== yacG DNA gyrase inhibitor YacG in Escherichia coli [P0A8H8] ==

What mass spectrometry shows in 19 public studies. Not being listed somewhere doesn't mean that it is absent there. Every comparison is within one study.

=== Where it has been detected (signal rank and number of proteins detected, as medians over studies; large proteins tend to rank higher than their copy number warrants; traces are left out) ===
  cultured cells  rank 940 of 1800 (15 studies, middle half 770 to 1100)
  biofilm  rank 1500 of 2400 (1 study)
  biofilm (Proteus mirabilis with Escherichia coli)  rank 3700 of 5300 (1 study)

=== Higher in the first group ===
  Escherichia coli K-12 MG1655 cells grown in MOPS glucose minimal medium | aerobic vs anaerobic growth, wild type | quantified only in WT aerobic (n=3)
  Escherichia coli K-12 MG1655 cultures | 5x rnpA49 amplification vs rnpA49 parent, both at 30 C | 1.5× (n=2)

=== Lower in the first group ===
  Escherichia coli K-12 MG1655 cultures | 5x rnpA49 amplification vs rnpA49 parent, both at 40 C | 1.5× (n=2)